## PRKRA (Protein activator of interferon induced protein kinase EIF2AK2) in Macaca fascicularis

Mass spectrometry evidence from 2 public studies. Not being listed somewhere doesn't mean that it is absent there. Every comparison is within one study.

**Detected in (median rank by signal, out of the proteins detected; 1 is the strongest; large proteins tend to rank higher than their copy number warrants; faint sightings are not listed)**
* cerebral cortex  #1300 of 5300 (1 study)
* spinal cord  #1400 of 5200 (1 study)

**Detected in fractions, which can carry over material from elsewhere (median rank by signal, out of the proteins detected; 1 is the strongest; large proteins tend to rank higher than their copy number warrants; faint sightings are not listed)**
* cerebral cortex, synaptosomes  #750 of 7900 (1 study)